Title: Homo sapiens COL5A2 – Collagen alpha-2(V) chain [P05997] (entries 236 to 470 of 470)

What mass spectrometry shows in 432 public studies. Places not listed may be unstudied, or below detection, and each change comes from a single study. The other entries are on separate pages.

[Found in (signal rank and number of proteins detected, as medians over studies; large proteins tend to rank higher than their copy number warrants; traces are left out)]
- A549 cells (Homo sapiens with Simian adenovirus Y25 with Severe acute respiratory syndrome coronavirus 2): #4400 of 6400 (1 study)
- pericytes: #4500 of 6500 (1 study)
- Calu-3 cells (Homo sapiens with Severe acute respiratory syndrome coronavirus 2): #4800 of 7400 (1 study)
- HCT116 cells: #5800 of 11000 (1 study)
- HAP1 cells: #4800 of 7100 (1 study)
- 293T cells (Homo sapiens with Severe acute respiratory syndrome coronavirus 2): #5000 of 7600 (1 study)
- Calu-3 cells: #5000 of 7400 (1 study)
- 293T cells: #5100 of 7600 (1 study)
- gastric cancer cell lines: #5100 of 7500 (1 study)
- LS180 cells: #6200 of 11000 (1 study)
- hippocampal graft (Homo sapiens with Mus musculus): #5200 of 7600 (1 study)
- Merkel cell carcinoma xenograft tumor (Homo sapiens with Mus musculus): #6200 of 11000 (1 study)
- A549 cells (Homo sapiens with Influenza A virus): #5700 of 8800 (2 studies, 5600 to 5800)
- SW1463 cells: #5700 of 8600 (1 study)
- embryonic stem cells: #5900 of 9000 (1 study)
- MDA-MB-468 cells: #7100 of 11000 (1 study)

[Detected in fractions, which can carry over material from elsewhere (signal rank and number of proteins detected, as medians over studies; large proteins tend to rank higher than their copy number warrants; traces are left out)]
- H522 cells, culture medium: #6 of 1300 (1 study)
- H1703 cells, culture medium: #8 of 1100 (1 study)
- stem cells from human exfoliated deciduous teeth, culture medium: #22 of 2100 (1 study)
- WI-26 fibroblasts, culture medium: #22 of 2000 (1 study)
- cancer-associated fibroblasts, culture medium: #25 of 2300 (2 studies, 20 to 30)
- adipocytes, culture medium: #21 of 1600 (1 study)
- MIA PaCa-2 cells, culture medium: #45 of 2500 (3 studies, 17 to 130)
- engineered vascular tissue, ECM-enriched extract (guanidine): #80 of 7800 (1 study)
- dental pulp stem cells, culture medium: #47 of 2300 (1 study)
- fibroblasts, culture medium: #25 of 620 (1 study)
- bone marrow mesenchymal stromal cells, culture medium: #34 of 1100 (2 studies, 21 to 46)
- blood vessel organoids, secretome: #25 of 510 (1 study)
- lung, insoluble fraction: #45 of 1400 (1 study)
- ASC52telo cells, extracellular vesicles: #74 of 3700 (1 study)
- iPSC-derived cardiomyocytes, culture medium: #48 of 1500 (1 study)
- IMR-90 cells, culture medium: #24 of 270 (1 study)
- mesenchymal stromal cells, extracellular vesicles: #68 of 2200 (1 study)
- HBEC34-KT cells, culture medium: #110 of 5000 (1 study)
- adipose-derived mesenchymal stem cells, culture medium: #27 of 270 (1 study)
- endometrial stromal cells, culture medium: #51 of 620 (1 study)
- amniotic mesenchymal stem cells, culture medium: #67 of 970 (1 study)
- A549 cells, culture medium: #89 of 1400 (3 studies, 62 to 130)
- adipose-derived stem cells, culture medium: #65 of 700 (1 study)
- dermal fibroblasts, culture medium: #96 of 1500 (2 studies, 40 to 150)
- bone marrow mesenchymal stem cells, culture medium: #68 of 760 (2 studies, 52 to 85)
- pancreatic stellate cells, culture medium: #120 of 2100 (1 study)
- palmar fascia, decellularized extracellular matrix: #57 of 430 (1 study)
- 3D bone model, culture medium: #150 of 2300 (1 study)
- mesenchymal stromal cells, culture medium: #38 of 150 (1 study)
- lung, extracellular matrix: #57 of 320 (1 study)
- mesenchymal stem cells, culture medium: #100 of 950 (1 study)
- adipose-derived mesenchymal stromal cells, culture medium: #98 of 870 (4 studies, 54 to 140)
- dermis, guanidine-extractable matrix: #40 of 140 (1 study)
- PANC-1 cells, culture medium: #140 of 1600 (3 studies, 5 to 210)
- pancreatic cancer cell lines, culture medium: #230 of 4100 (1 study)
- brain tumor, extracellular matrix: #66 of 340 (1 study)
- medulloblastoma cell lines, extracellular vesicles: #53 of 180 (1 study)
- glioblastoma cells, culture medium: #190 of 2400 (1 study)
- keratinocytes, culture medium: #140 of 1200 (1 study)
- myotubes, culture medium: #210 of 2500 (1 study)
- iPSC-derived astrocytes, culture medium: #260 of 3100 (1 study)
- colorectal cancer cell lines, culture medium: #310 of 4100 (1 study)
- lung cancer cell lines, culture medium: #330 of 4100 (1 study)
- HUVEC, culture medium: #300 of 3100 (1 study)
- breast fibroblasts, extracellular vesicles: #200 of 1100 (1 study)
- osteochondral explant culture medium, culture medium: #130 of 450 (1 study)
- iPSC-derived cardiac fibroblast matrix, decellularized extracellular matrix: #470 of 5700 (1 study)
- Caco-2 cells, culture medium: #290 of 2200 (1 study)
- cardiac progenitor cells, extracellular vesicles: #190 of 960 (2 studies, 130 to 260)
- adipocytes, mitochondria: #290 of 2000 (1 study)
- breast, extracellular matrix: #150 of 540 (1 study)
- blood plasma, perchloric acid-soluble fraction: #170 of 660 (1 study)
- LN-18 cells, culture medium: #150 of 510 (1 study)
- AC16 cells, extracellular vesicles: #300 of 2000 (1 study)
- skin, soluble ECM extract: #190 of 700 (1 study)
- kidney tubulointerstitium, extracellular matrix-enriched fraction: #280 of 1500 (1 study)
- fibroblasts, organelles: #600 of 6700 (1 study)
- fibroblasts, organelles (Homo sapiens with Murine respirovirus): #600 of 6700 (1 study)
- glomerulus, extracellular matrix-enriched fraction: #240 of 1100 (1 study)
- HEK293 cells, culture medium: #380 of 2500 (1 study)
- brain microvascular endothelial cells, extracellular vesicles: #350 of 2200 (2 studies, 280 to 430)
- amniotic fluid, depleted of abundant proteins (Homo sapiens with Human cytomegalovirus): #240 of 960 (1 study)
- fibroblasts, nucleus (Homo sapiens with Murine respirovirus): #780 of 6600 (1 study)
- urine, extracellular vesicles: #520 of 2800 (2 studies, 330 to 710)
- fibroblasts, nucleus: #820 of 6600 (1 study)
- engineered vascular tissue, soluble extract: #1200 of 8100 (1 study)
- Man-13 embryonic stem cells, culture medium: #660 of 2300 (1 study)
- kidney organoids, extracellular matrix: #890 of 3500 (1 study)
- glioblastoma cells, mitochondria-associated membranes: #1300 of 7500 (1 study)
- cerebral cortex, microvessels: #1200 of 6100 (1 study)

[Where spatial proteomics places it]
- endoplasmic reticulum (UniProt gives secreted and extracellular space): MRC-5 cells, SGBS adipocytes, A549 cells
- nucleus (UniProt gives secreted and extracellular space): NCI-H1975 cells, NCI-H2009 cells

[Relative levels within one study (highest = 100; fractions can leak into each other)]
- central nervous system cancer cell lines 100, bone cancer cell lines 46, soft tissue cancer cell lines 32, liver cancer cell lines 16, down to autonomic ganglia cancer cell lines 3
- BT-549 cells 100, HCC1569 cells 9, HCC1187 cells 8, HCC1937 cells 5, down to LCC2 cells 4
- MDA-MB-157 cells 100, SUM149PT cells 15, CAL-51 cells 15, HCC38 cells 10, down to BT-20 cells 8
- BT-549 cells 100, SUM185PE cells 46, MDA-MB-468 cells 42, HCC1937 cells 21, down to HCC2157 cells 18
- hepatic stellate cells 100, liver sinusoidal endothelial cells 4
- foreskin fibroblasts 100, embryoid bodies 34, induced pluripotent stem cells 16
- foreskin fibroblasts 100, embryoid bodies 40, embryonic stem cells 25
- foreskin fibroblasts 100, embryoid bodies 52, embryonic stem cells 29
- RPMI-7951 cells 100, SH-4 cells 27, A375 cells 18, G-361 cells 13, down to SK-MEL-3 cells 11
- white adipose tissue 100, stromal vascular fraction 31, adipocytes 5
- SNU-182 cells 100, Huh7 cells 23, Hep3B cells 16, SNU-387 cells 15, down to HuH-6 cells 1
- LPS141 cells 100, BLM cells 17, MCF7 cells 11, SK-MEL-147 cells 9
- cancer-associated fibroblasts culture medium 100, lung cancer cell lines culture medium 15, colorectal cancer cell lines culture medium 15, pancreatic cancer cell lines culture medium 13
- MIA PaCa-2 cells 100, PANC-1 cells 29, SW1990 cells 1, AsPC-1 cells 1
- SNU-182 cells 100, Huh7 cells 23, Hep3B cells 16, SNU-387 cells 14, down to PH5CH-LTm cells 1
- BT-549 cells 100, MCF10A cells 3, MDA-MB-231 cells 2

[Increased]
- 6 Gy irradiation (48 h) vs untreated, in PBRM1 knockout cells — human 1BR3-hTERT immortalized fibroblasts — 1.7x (n=2)
- wild-type IFN-beta 10x vs mock — human A549 lung epithelial cells carrying an ISG15-promoter Renilla reporter (AIR cells) — 1.9x (n=3)
- IFN-beta deltaS13 10x vs mock — human A549 lung epithelial cells carrying an ISG15-promoter Renilla reporter (AIR cells) — 3.8x (n=3)
- doxycycline-induced EWSR1-FLI1 knockdown vs untreated — human A673 Ewing sarcoma cells with doxycycline-inducible EWSR1-FLI1 shRNA — 3.2x (n=3)
- osteogenic induction for 14 days vs growth medium (day 0), mock control cells — human ASC/TERT1 adipose-derived mesenchymal stem cells carrying an empty vector — 3.4x (n=3)
- osteogenic induction for 14 days vs growth medium (day 0), control shRNA cells — human ASC/TERT1 adipose-derived mesenchymal stem cells carrying a control shRNA vector — 2.3x (n=3)
- BT-549 triple-negative breast cancer cells vs non-tumorigenic MCF-10A cells — human BT-549 breast cancer cells vs human MCF-10A breast epithelial cells — 35x (n=9)
- 1% O2 vs 20% O2 for 7 days — primary human coronary artery endothelial cells cultured for 7 days — 1.6x (n=5)
- wild-type anastellin (30 µM, 24 h) vs untreated — conditioned basal media from primary human coronary artery smooth muscle cells — 1.7x (n=3)
- L37AY40A mutant anastellin (30 µM, 24 h) vs untreated — conditioned basal media from primary human coronary artery smooth muscle cells — 2.5x (n=3)
- luminespib vs DMSO — CT5-3hTERT cancer-associated fibroblast spheroids — 2.3x (n=3)
- doxycycline-induced anti-PRSS35 shRNA vs anti-PRSS35 shRNA without doxycycline (DMSO) — extracellular matrix purified from cultured human dermal fibroblasts with inducible shRNA, treated with sorbitol — 2x (n=3)
- embryoid bodies vs iPSCs — embryoid bodies differentiated from human hi12 iPSCs vs human hi12 induced pluripotent stem cells — 2.2x (n=3)
- embryoid body differentiation vs undifferentiated stem cells — embryoid bodies differentiated from human H9 embryonic stem cells vs human H9 embryonic stem cells — 1.6x (n=3)
- embryoid body differentiation vs undifferentiated stem cells — embryoid bodies differentiated from human HS980 embryonic stem cells vs human HS980 embryonic stem cells — 1.8x (n=3)
- doxycycline-induced EWSR1-FLI1 knockdown vs untreated — human EW-22 Ewing sarcoma cells with doxycycline-inducible EWSR1-FLI1 shRNA — 1.8x (n=3)
- CD44 siRNA knockdown vs control — human Hs578T breast cancer cells — 1.7x (n=3)
- DMAG-17 (3 days) vs untreated — proliferative early-passage human IMR90 lung fibroblasts — 1.9x (n=3)
- Ngn2-induced neurons (18 days) vs hiPSCs — human hiPSC-derived Ngn2-induced neurons vs human hiPSCs — 2.7x (n=2)
- pro-fibrotic conditions (no bFGF, higher seeding density) vs control (bFGF) — decellularized extracellular matrix deposited by iPSC-derived cardiac fibroblasts — 2.9x (n=3)
- day 60 vs day 5 of maturation, cTnC D65A mutant — human iPSC-derived cardiomyocytes — 3.7x (n=3)
- day 17 of differentiation vs day 0 — human induced pluripotent stem cells differentiated into keratinocytes in culture — 16x (n=5)
- passage 0 vs day 17 of differentiation — human induced pluripotent stem cells differentiated into keratinocytes in culture — 2.2x (n=5)
- pitavastatin (24 h) vs DMSO, in BRAF-inhibitor resistant cells — human K029A melanoma cells — 2x (n=3)
- chronic BRAF-inhibitor resistant vs parental, both DMSO-treated — human K029A melanoma cells — 4.1x (n=3)
- day 34 vs day 22 of differentiation — kidney organoids differentiated from human induced pluripotent stem cells — 6.7x (n=3)
- differentiation day 3 (72 h) vs proliferating myoblasts (day -1) — immortalized human KM155C25 skeletal muscle satellite cells — 1.3x (n=3)
- differentiation day 4 (96 h) vs proliferating myoblasts (day -1) — immortalized human KM155C25 skeletal muscle satellite cells — 1.5x (n=3)
- liver metastasis vs normal adjacent colon mucosa — liver tissue of patients with metastatic colorectal cancer vs colon tissue of patients with metastatic colorectal cancer — 4.2x (n=4)
- severe alcohol-related hepatitis vs healthy liver — RIPA-insoluble protein fraction of human liver tissue — 5.1x (n=11)
- TGFb vs serum-free medium alone — human LX2 hepatic stellate cells — 1.6x (n=3)
- TGF-β1 vs untreated — human LX-2 hepatic stellate cell line lysates — 1.6x (n=6)
- TGF-β1 vs untreated — conditioned medium of human LX-2 hepatic stellate cell line — 3x (n=4)
- day 10 vs day 1 of differentiation, without IGF1 — primary human myotubes differentiated in culture from skeletal muscle myoblasts in serum-free medium — 1.8x (n=4)
- day 10 vs day 1 of differentiation, with IGF1 — primary human myotubes differentiated in culture from skeletal muscle myoblasts in serum-free medium — 1.8x (n=4)
- TGFb1 (20 ng/ml, 5 h) vs untreated, both with control siRNA — conditioned medium of immortalized Duchenne muscular dystrophy human myotubes — 3.2x (n=3)
- TGFb1 (20 ng/ml, 5 h) vs untreated, both with SETDB1 knockdown — conditioned medium of immortalized Duchenne muscular dystrophy human myotubes — 2.1x (n=3)
- wheldone (1 µM, 24 h) vs DMSO — human OVCAR3 ovarian cancer cells — 2.1x (n=3)
- sotorasib (3 days) vs DMSO — human pancreatic ductal adenocarcinoma cells — 1.6x (n=3)
- sotorasib (5 days) vs DMSO — human pancreatic ductal adenocarcinoma cells — 1.8x (n=3)
- IL-1β priming vs unprimed — conditioned medium of placenta-derived mesenchymal stromal cells from human donors — 2.2x (n=3)
- palbociclib 6 days vs 2 days — human RPE1 cells arrested in G1 with palbociclib — 1.6x (n=3)
- palbociclib alone (enlarged) vs palbociclib plus Torin1 for 6 days — human RPE1 cells arrested in G1 with palbociclib — 1.7x (n=3)
- keloid scar vs adjacent normal skin — normal skin tissue adjacent to keloid scars from patients — 2.6x (n=6)
- FB23-2 (8 µM, 24 h) vs DMSO — patient-derived SU-DIPGXIII diffuse midline glioma cells — quantified only in FB23-2 (n=3)
- tRNALeu(TAA) transfection vs no tRNA, both with 100 nM camptothecin — human TOV-112D ovarian cancer cells treated with transfection reagent — 1.8x (n=3)
- Bardoxolone vs DMSO — human U2OS cells — 1.6x (n=4)
- fibroid vs myometrium — uterine fibroid tissue from women undergoing surgery vs uterine myometrium tissue from women undergoing surgery for uterine fibroids — 1.6x (n=39)

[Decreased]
- riboflavin-deficient vs 1 µM riboflavin medium, 144 h — human A375 melanoma cells — 2.3x (n=5)
- influenza A virus infection (18 h) vs mock — human A549 cells — 1.9x (n=3)
- SARS-CoV-2 infection (24 h) vs uninfected — human A549-ACE2 cells — 1.6x (n=2)
- adrenocortical tumour vs normal adrenal tissue — adrenal gland tissue from children — 4.2x (n=32)
- about 26 weeks vs about 20 weeks of gestation — albumin-depleted amniotic fluid from pregnant women — 1.5x (n=7)
- about 31-33 weeks vs about 20 weeks of gestation — albumin-depleted amniotic fluid from pregnant women — 2.2x (n=7)
- term vs second trimester gestation — extracellular vesicles isolated from human amniotic fluid — 4.5x (n=6)
- CHIR99021 plus IFN-gamma vs untreated — concentrated conditioned medium of human bone marrow-derived multipotent stromal cells cultured in serum-free medium — 1.7x (n=4)
- CHIR99021 plus IFN-gamma vs IFN-gamma alone — concentrated conditioned medium of human bone marrow-derived multipotent stromal cells cultured in serum-free medium — 1.7x (n=4)
- ulipristal acetate (12 weeks) vs before treatment — laser-capture microdissected lobular epithelium and peri-lobular stroma from breast tissue of premenopausal women — 1.9x (n=4)
- SARS-CoV-2 infection (24 h) vs mock — human Caco-2 cells — 1.5x (n=3)
- subarachnoid hemorrhage vs control — cerebrospinal fluid from human patients — 1.8x (n=4)
- colon tumour vs non-tumour mucosa — extracellular vesicles isolated from the interstitium of human colon tissue — 5.3x (n=10)
- cortical organoids (IDMA medium) vs undifferentiated iPSCs — 10-week cortical organoids differentiated from human induced pluripotent stem cells vs human induced pluripotent stem cells (UCLiOO017-A-1 line) — quantified only in iPSC (n=3)
- 14 days of differentiation (PBS) vs undifferentiated — human neural stem cells differentiated in culture for 14 days vs human neural stem cells in culture — 3.4x (n=3)
- rosiglitazone vs solvent control — adipocytes differentiated in culture from stromal vascular fraction cells of human subcutaneous adipose tissue — 3.6x (n=7)
- HSV-1 RF (3 h) vs mock — cytoplasmic fraction of primary human foreskin fibroblasts — 1.7x (n=3)
- HSV-1 RF (3 h) vs mock — nuclear fraction of primary human foreskin fibroblasts — 2.6x (n=3)
- 5 µM FRB44 vs untreated — patient-derived GNS166 glioma stem cells cultured as adherent neural stem cell cultures — 3.7x (n=4)
- 5 µM FRB56 vs untreated — patient-derived GNS166 glioma stem cells cultured as adherent neural stem cell cultures — 4.5x (n=4)
- testosterone, follistatin and myokine cocktail combined vs untreated — human embryonic stem cell-derived skeletal muscle myotubes (GENEA016 line) differentiated in culture — 2.1x (n=3)
- follistatin vs untreated — human embryonic stem cell-derived skeletal muscle myotubes (GENEA016 line) differentiated in culture — 2.6x (n=3)
- HCMV infection (48 h) vs mock, in wild-type cells — human HFF-1 foreskin fibroblasts — 2x (n=4)
- HCMV infection (72 h) vs mock, in wild-type cells — human HFF-1 foreskin fibroblasts — 2.9x (n=4)
- HCMV infection (48 h) vs mock, in ZAP knockout cells — human HFF-1 foreskin fibroblasts — 2.4x (n=4)
- HCMV infection (72 h) vs mock, in ZAP knockout cells — human HFF-1 foreskin fibroblasts — 2.9x (n=4)
- vaccinia virus 6 h vs 18 h mock — human HFFF-TERT fibroblasts — 1.5x (n=3)
- vaccinia virus 8 h vs 18 h mock — human HFFF-TERT fibroblasts — 1.8x (n=3)
- vaccinia virus 12 h vs 18 h mock — human HFFF-TERT fibroblasts — 2.4x (n=3)
- vaccinia virus 18 h vs 18 h mock — human HFFF-TERT fibroblasts — 3.2x (n=3)
- C6L-deleted vs wild-type vaccinia virus infection (12 h) — human HFFF-TERT fibroblasts — 1.4x (n=3)
- narciclasine (24 h) vs DMSO — human HMC3 microglial cells — 8.3x (n=3)
- Torin2 (24 h) vs DMSO — human HMC3 microglial cells — 2.1x (n=3)
- MERS-CoV infection (24 h) vs mock — human Huh7 hepatoma cells — 1.3x (n=3)
- Zika virus infection vs mock, in empty-vector control cells — human Huh7.5 hepatoma cells transduced with lentivirus — 4.3x (n=4)
- Inflachromene (5 days) vs untreated — proliferative early-passage human IMR90 lung fibroblasts — 2x (n=3)
- day 7 of neuronal induction vs undifferentiated iPSCs — human iPSC-derived cells carrying doxycycline-inducible NGN2, cultured feeder-free — quantified only in iPSC (n=3)
- day 14 of neuronal induction vs undifferentiated iPSCs — human iPSC-derived cells carrying doxycycline-inducible NGN2, cultured feeder-free — 3x (n=3)
- iPSC 201B7 vs parental dermal fibroblasts — human induced pluripotent stem cells 201B7 vs human dermal fibroblasts HDF1388 in culture — quantified only in Fibroblasts (n=3)
- day 3 of neuronal differentiation vs undifferentiated iPSCs — human KOLF2.1J iPSCs differentiated into neurons in culture — quantified only in day 0 (n=5)
- day 7 of neuronal differentiation vs undifferentiated iPSCs — human KOLF2.1J iPSCs differentiated into neurons in culture — quantified only in day 0 (n=5)
- erdafitinib-resistant vs parental — human JMSU1 bladder cancer cells — quantified only in parental (n=3)
- pitavastatin plus GGPP vs pitavastatin alone, in BRAF-inhibitor resistant cells — human K029A melanoma cells — 2.1x (n=3)
- PUM2 siRNA vs non-targeting siRNA — human KGN granulosa tumor cells — 1.9x (n=3)
- TGF-β1 (96 h) vs untreated — culture medium of human kidney PDGFRβ+ mesenchymal cells — 1.3x (n=3)
- doxycycline-induced expanded PABPN1 (Ala16) vs vehicle — soluble nuclear fraction of human MB135 myoblasts with inducible PABPN1 Ala16 — 1.6x (n=3)
- palbociclib (7 days) vs DMSO — serum-free culture medium of human MDA-MB-231 breast cancer cells — 1.6x (n=3)
- PMA vs untreated — human MO3.13 oligodendroglial cell line — 2.2x (n=3)
- SHP099 vs DMSO — conditioned medium of human pancreatic stellate cells — 1.6x (n=3)
- enlarged cells vs contact-inhibited cells, both in palbociclib for 6 days — human RPE1 cells arrested in G1 with palbociclib — 2x (n=3)
- 10 µM TBBPA vs DMSO (8 days) — in vitro differentiated human SGBS adipocytes — 2.5x (n=4)
- 10 µM TCBPA vs DMSO (8 days) — in vitro differentiated human SGBS adipocytes — 1.8x (n=4)
- differentiation for 10 days vs undifferentiated, wild type — human SH-SY5Y neuroblastoma cells — 2.2x (n=3)
- 2 days after wounding vs 1 day after wounding — full-thickness skin biopsies from leg wounds of healthy older adults — 1.9x (n=14)
- 7 days after wounding vs 1 day after wounding — full-thickness skin biopsies from leg wounds of healthy older adults — 2.6x (n=14)
- acidic pH 6.4 vs pH 7.4, both in hypoxia — human SW1222 colorectal cancer cells — 2.4x (n=3)
- EL133 vs Bardoxolone — human U2OS cells — 1.8x (n=4)
- 1 mM glyoxal (48 h) vs untreated — primary human umbilical vein endothelial cells (HUVEC) — 1.6x (n=4)
- reconditioning with whole blood vs decellularized — tissue-engineered human veins — 2.3x (n=15)

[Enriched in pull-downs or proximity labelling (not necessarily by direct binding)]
- AHA-labeled newly synthesized protein enrichment vs methionine-only negative control, both untreated — newly synthesized proteins enriched by click chemistry from culture medium of human A375 melanoma cells — quantified only in AHA control (n=4)
- guanidine-extracted ECM-enriched fraction vs tissue lysis buffer soluble fraction — engineered vascular tissues (fibrin-based 3D hydrogels) from primary human aortic smooth muscle cells, deglycosylated — 11x (n=7)

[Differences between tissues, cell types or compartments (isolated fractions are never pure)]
- primary adipocytes vs stromal vascular fraction — Homo sapiens — 6.2x lower (n=7)
- CAF secretome vs colorectal cancer cell secretome — Homo sapiens culture medium — 6.6x higher (n=9)
- cancer-associated fibroblasts vs cancer cell lines — Homo sapiens — 62x higher (n=3)
- P1 subpopulation vs unfractionated bulk sEVs — Homo sapiens cardiac progenitor cells extracellular vesicles — 21x lower (n=4)
- P1 vs P2 subpopulation — small extracellular vesicles from human cardiac progenitor cell cultures, SEC-separated — 15x lower (n=4)
- fibroblastic foci vs IPF alveoli — laser-capture microdissected formalin-fixed lung tissue from humans — 8.6x higher (n=12)
- fibroblasts vs iPSCs — Homo sapiens — 6.4x higher (n=3)
- foreskin fibroblasts vs H9 embryonic stem cells — Homo sapiens — 4x higher (n=3)
- foreskin fibroblasts vs HS980 embryonic stem cells — Homo sapiens — 3.5x higher (n=3)
- nuclear vs cytoplasmic fraction, mock-infected — Homo sapiens foreskin fibroblasts — 1.6x higher (n=3)
- hepatic stellate cells vs hepatocytes — Homo sapiens — quantified only in Stellate cells (n=3)
- blood vessels vs alveoli — laser-microdissected formalin-fixed paraffin-embedded lung sections from people with idiopathic pulmonary fibrosis — 5.2x higher (n=3)
- nucleus vs whole cell input — human neural stem cells — 1.6x higher (n=4)
- islets vs exocrine tissue, non-pregnant — Homo sapiens — 1.9x lower (n=6)
- stroma vs tumor epithelium — Homo sapiens — 11x higher (n=15)
- skull vs vertebra — Homo sapiens — 7.1x higher (n=15)
- tumor cell compartment vs stroma compartment, primary tumor — Homo sapiens — 12x lower (n=12)
- subacromial bursa vs supraspinatus tendon — Homo sapiens — 1.9x lower (n=7)
- fibroblast-like synoviocytes vs mesenchymal stromal cells — Homo sapiens — 23x lower (n=5)
- visceral vs subcutaneous adipose tissue — Homo sapiens — 1.9x lower (n=32)
- whole adipose tissue vs stromal vascular fraction — Homo sapiens — 3.2x higher (n=7)

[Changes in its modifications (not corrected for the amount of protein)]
- S451 phosphorylation (P05997): 10% serum (10 min) vs untreated — human cardiac myocytes (HCM) in culture — 4.4x higher (n=4)